Caenorhabditis elegans msp-10 (Major sperm protein 10/36/56/76)

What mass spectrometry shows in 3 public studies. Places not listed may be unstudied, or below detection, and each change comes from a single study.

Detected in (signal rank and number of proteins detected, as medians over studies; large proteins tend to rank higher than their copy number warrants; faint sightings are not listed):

whole organism | #1100 of 4300 (2 studies, 410 to 1800)

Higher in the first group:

whole wild-type Caenorhabditis elegans worms grown on E. coli; metformin (100 mM) vs untreated, in wild-type worms: 1.7× (n=3)

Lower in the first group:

whole adult C. elegans worms; daf-2(e1370) vs wild type, both at day 15 of adulthood: 12× (n=4)